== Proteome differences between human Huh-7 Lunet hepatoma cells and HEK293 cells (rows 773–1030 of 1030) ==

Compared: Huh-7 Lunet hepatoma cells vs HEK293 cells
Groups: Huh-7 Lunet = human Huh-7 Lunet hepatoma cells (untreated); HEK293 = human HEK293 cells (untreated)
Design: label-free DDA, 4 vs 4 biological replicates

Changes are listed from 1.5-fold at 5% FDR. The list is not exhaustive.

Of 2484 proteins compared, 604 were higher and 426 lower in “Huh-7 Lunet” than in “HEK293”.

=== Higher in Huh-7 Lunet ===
gene	fold_change	replicates_agreeing	q
TMED7	1.9x	4/4	0.03
SERPINH1	1.9x	4/4	0.0003
SHMT2	1.9x	4/4	0.0002
HDGF	1.9x	4/4	0.0004
FIS1	1.9x	4/4	0.0003
CAPZB	1.9x	4/4	0.0005
GOT2	1.9x	4/4	0.001
NFKB1	1.9x	4/4	0.01
GRHPR	1.9x	4/4	0.0007
UFD1	1.9x	4/4	0.0002
MLEC	1.9x	4/4	0.0004
DTYMK	1.9x	4/4	0.002
RRAS2/RRAS	1.9x	4/4	0.0005
PNKP	1.9x	4/4	0.0008
HIBADH	1.9x	4/4	0.002
XRN2	1.9x	4/4	0.0001
GFUS	1.9x	4/4	0.001
COLGALT1	1.9x	4/4	0.0002
TOM1	1.8x	4/4	0.0002
NFU1	1.8x	4/4	0.0004
TAX1BP3	1.8x	4/4	0.0004
CNDP2	1.8x	4/4	0.002
SLC25A3	1.8x	4/4	0.004
SHMT1	1.8x	3/3	0.05
CXADR	1.8x	3/3	0.01
TKFC	1.8x	4/4	0.002
LACTB2	1.8x	4/4	0.005
TLN1	1.8x	4/4	0.0005
ARFGAP1	1.8x	4/4	0.001
NAPA	1.8x	4/4	0.003
ANXA6	1.8x	4/4	0.001
TXNL1	1.8x	4/4	0.001
RAB2A/RAB2B	1.8x	4/4	0.0004
BAIAP2L1	1.8x	4/4	0.002
CLIP1	1.8x	4/4	0.002
PSME1	1.8x	4/4	9e-05
BLMH	1.8x	4/4	0.01
RAB14	1.8x	4/4	0.0006
VAT1	1.8x	4/4	0.0005
PDLIM7	1.8x	3/3	0.002
ACADSB	1.8x	4/4	0.01
NCLN	1.8x	4/4	0.0008
GMPPB	1.8x	4/4	0.01
ECI1	1.8x	4/4	0.002
ISOC2	1.8x	3/3	0.01
ADD1	1.8x	4/4	0.0002
CARHSP1	1.8x	4/4	0.001
GBE1	1.8x	2/2	0.03
RAB5A	1.8x	4/4	0.006
BCAT2	1.8x	4/4	0.004
PSAT1	1.8x	4/4	0.004
AK4	1.8x	3/3	0.002
TPP2	1.7x	4/4	0.0004
AIP	1.7x	4/4	0.0004
PFN1	1.7x	4/4	0.002
PMM2	1.7x	4/4	0.003
HSD17B12	1.7x	4/4	0.005
COX6B1	1.7x	4/4	0.03
EPPK1	1.7x	3/3	0.008
CTSC	1.7x	4/4	0.03
RAB18	1.7x	4/4	0.0004
COPE	1.7x	4/4	0.0005
ECHS1	1.7x	4/4	0.0009
RAB6A	1.7x	4/4	0.0006
PRDX1	1.7x	4/4	0.0002
DNAJC1	1.7x	3/3	0.03
GLS	1.7x	4/4	0.001
PSME4	1.7x	4/4	0.004
DAD1	1.7x	4/4	0.03
SRXN1	1.7x	4/4	0.006
SEC13	1.7x	4/4	0.008
AHCY	1.7x	4/4	0.001
GNPDA1	1.7x	4/4	0.02
SNAP23	1.7x	3/3	0.008
IGF2BP2	1.7x	4/4	0.002
GALNT2	1.7x	4/4	0.0006
PEPD	1.7x	4/4	0.004
P4HA1	1.7x	4/4	0.001
SLC38A2	1.7x	2/2	0.03
APEX1	1.7x	4/4	0.01
AIDA	1.7x	2/2	0.02
GAA	1.7x	4/4	0.002
SSR4	1.7x	4/4	0.0005
RAB11B	1.7x	4/4	0.003
KPNA4	1.7x	4/4	0.0003
PTPN2	1.7x	4/4	0.02
GGCT	1.7x	4/4	0.01
MANF	1.7x	4/4	0.01
SKP2	1.7x	2/2	0.02
PYGB	1.7x	4/4	0.04
TMX4	1.7x	2/2	0.005
HSDL2	1.6x	4/4	0.01
HDLBP	1.6x	4/4	0.0003
FAHD1	1.6x	4/4	0.001
TM9SF2	1.6x	4/4	0.009
DLAT	1.6x	4/4	0.0007
PCBP1	1.6x	4/4	0.002
FLNB	1.6x	4/4	0.0004
XRCC1	1.6x	4/4	0.01
PPM1B	1.6x	4/4	0.004
ARPC5L	1.6x	4/4	0.002
GDI2	1.6x	4/4	0.004
CLIC4	1.6x	4/4	0.005
TXNRD2	1.6x	4/4	0.005
MPST	1.6x	4/4	0.005
RAP1B/RAP1BL	1.6x	4/4	0.005
MESD	1.6x	4/4	0.005
WNK1	1.6x	4/4	0.01
ALDH7A1	1.6x	4/4	0.003
VARS1	1.6x	4/4	0.001
ITPA	1.6x	4/4	0.01
TMED9	1.6x	4/4	0.0004
PIP4P1	1.6x	4/4	0.02
CCDC50	1.6x	4/4	0.02
PSPC1	1.6x	4/4	0.002
QNG1	1.6x	3/3	0.009
CALU	1.6x	4/4	0.01
ERGIC1	1.6x	4/4	0.003
CASK	1.6x	4/4	0.003
ARPC4	1.6x	4/4	0.002
SAE1	1.6x	4/4	0.02
CUL2	1.6x	4/4	0.002
GNAS	1.6x	4/4	0.0005
CNPY2	1.6x	4/4	0.001
PAFAH1B3	1.6x	4/4	0.02
ADPGK	1.6x	4/4	0.005
NUFIP2	1.6x	4/4	0.002
RAB21	1.6x	4/4	0.007
SUMF2	1.6x	4/4	0.005
SLC25A13	1.6x	4/4	0.001
VDAC1	1.6x	4/4	0.002
SEC22B	1.6x	4/4	0.001
KIF4A	1.6x	4/4	0.005
PGLS	1.6x	4/4	0.002
RIDA	1.6x	4/4	0.02
HINT2	1.6x	3/3	0.006
TRNT1	1.6x	4/4	0.01
ATP5PO	1.5x	4/4	0.002
PACSIN2	1.5x	4/4	0.006
SAR1A	1.5x	4/4	0.02
PPIA	1.5x	4/4	0.006
GAPDH	1.5x	4/4	0.007
POFUT1	1.5x	4/4	0.008
TMEM43	1.5x	4/4	0.004
ENOPH1	1.5x	4/4	0.008
ATP5PF	1.5x	4/4	0.006
HSPD1	1.5x	4/4	0.0006
RNMT	1.5x	4/4	0.02
G6PD	1.5x	4/4	0.006
PDHX	1.5x	4/4	0.004
LMAN2	1.5x	4/4	0.006
PRDX3	1.5x	4/4	0.001
CANX	1.5x	4/4	0.003
CCDC86	1.5x	4/4	0.005
PEBP1	1.5x	4/4	0.01
OGDH	1.5x	4/4	0.002
MARCHF5	1.5x	4/4	0.01
ERO1A	1.5x	4/4	0.003
SRC	1.5x	3/3	0.03
HAGH	1.5x	4/4	0.01
ARPC2	1.5x	4/4	0.001
PTGES2	1.5x	3/3	0.02
THOP1	1.5x	4/4	0.01

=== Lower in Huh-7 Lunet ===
symbol	fold_change	replicates_agreeing	q
THUMPD1	1.7x	4/4	0.008
PAPOLA	1.7x	4/4	0.002
CFAP20	1.7x	2/2	0.03
CKAP5	1.7x	4/4	0.0003
RPL17	1.7x	4/4	0.04
EIF5B	1.7x	4/4	0.002
NT5DC2	1.7x	3/3	0.01
DEK	1.7x	4/4	0.001
CDC5L	1.7x	4/4	0.0008
RAP1GDS1	1.7x	4/4	0.001
RPRD1A	1.7x	4/4	0.0005
UBA1	1.7x	4/4	0.0008
NCAPH	1.7x	4/4	0.002
PRPSAP2	1.6x	3/3	0.001
RTCA	1.6x	2/2	0.04
RPL38	1.6x	4/4	0.004
DNAJA1	1.6x	4/4	0.01
SNAPIN	1.6x	4/4	0.0009
HEXIM1	1.6x	3/3	0.002
GNG12	1.6x	2/2	0.03
OAT	1.6x	4/4	0.0008
MSN	1.6x	4/4	0.01
ATP6V1H	1.6x	4/4	0.002
DNAJA2	1.6x	4/4	0.02
ARPC1A	1.6x	4/4	0.01
AAMP	1.6x	4/4	0.001
NUP93	1.6x	4/4	0.008
CPSF7	1.6x	4/4	0.003
RUVBL2	1.6x	4/4	0.002
TTLL12	1.6x	4/4	0.001
EXOSC4	1.6x	4/4	0.001
CSNK2A1/CSNK2A3	1.6x	4/4	0.006
GPN1	1.6x	2/2	0.009
RBBP4	1.6x	4/4	0.002
UBQLN2	1.6x	4/4	0.01
ALDH5A1	1.6x	3/3	0.02
LUC7L3	1.6x	4/4	0.005
SDAD1	1.6x	2/2	0.01
TTC1	1.6x	4/4	0.001
SF3B3	1.6x	4/4	0.001
POLE3	1.6x	2/2	0.03
TSN	1.6x	4/4	0.02
PUM1	1.6x	3/3	0.01
TIMM13	1.6x	4/4	0.003
SUCLG1	1.6x	4/4	0.02
EMC8	1.6x	2/2	0.04
IMPDH2	1.6x	4/4	0.008
PSIP1	1.6x	4/4	0.008
NME1	1.6x	4/4	0.02
ACP1	1.6x	4/4	0.009
PGAM5	1.6x	4/4	0.04
NCBP1	1.6x	4/4	0.004
RANBP1	1.6x	4/4	0.0008
SH3GLB1	1.6x	3/3	0.007
COPS5	1.6x	4/4	0.02
NAT10	1.6x	4/4	0.01
PNPT1	1.6x	4/4	0.003
CLPB	1.6x	4/4	0.002
COPS2	1.6x	4/4	0.003
TACO1	1.6x	3/3	0.03
CDC73	1.6x	2/2	0.009
ANKFY1	1.6x	4/4	0.006
RPL21	1.6x	4/4	0.02
TAGLN2	1.6x	4/4	0.01
HDAC2	1.6x	4/4	0.002
COPS8	1.6x	4/4	0.03
TBCE	1.6x	4/4	0.005
NAA50	1.5x	4/4	0.007
DARS2	1.5x	4/4	0.02
UQCRB	1.5x	4/4	0.0008
NDRG1	1.5x	4/4	0.003
PSME3	1.5x	4/4	0.001
NOC2L	1.5x	4/4	0.004
EIF4H	1.5x	4/4	0.02
NOLC1	1.5x	4/4	0.007
RAE1	1.5x	4/4	0.02
PSMD3	1.5x	4/4	0.0008
KPNA2	1.5x	4/4	0.001
NCAPG	1.5x	4/4	0.02
SRP68	1.5x	4/4	0.01
DDX47	1.5x	2/2	0.04
DNAJC2	1.5x	2/2	0.03
EIF4A1	1.5x	4/4	0.04
BCLAF1	1.5x	4/4	0.01
CYC1	1.5x	4/4	0.008
PPME1	1.5x	2/2	0.01
ECI2	1.5x	4/4	0.03
KPNB1	1.5x	4/4	0.002
SMC4	1.5x	4/4	0.02
CSTF2T	1.5x	4/4	0.007
FKBP3	1.5x	4/4	0.03
JMJD6	1.5x	2/2	0.02
PPP3CA	1.5x	4/4	0.004
UBXN7	1.5x	4/4	0.03
TIMM8B	1.5x	4/4	0.02